PA14_53810 (Activator of Hsp90 ATPase homologue 1/2-like C-terminal domain-containing protein), Pseudomonas aeruginosa

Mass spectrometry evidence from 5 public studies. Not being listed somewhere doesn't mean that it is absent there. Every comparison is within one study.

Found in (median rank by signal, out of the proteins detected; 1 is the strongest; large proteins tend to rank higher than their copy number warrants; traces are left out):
  pellicle biofilm  no. 620 of 1800 (1 study)
  cultured cells  no. 1600 of 2700 (3 studies, 1400 to 2000)

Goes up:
  10 µM calprotectin vs untreated, in Pseudomonas aeruginosa PA14 cells grown in metal-replete chemically defined medium: 1.7× (n=5)

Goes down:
  nutrient-replete growth vs 48 h nitrogen starvation, in Pseudomonas aeruginosa UCBPP-PA14 cells in MOPS minimal medium: 4.5× (n=4)
  3 h vs 1 h of growth, in Pseudomonas aeruginosa PA14 liquid cultures: 1.5× (n=4)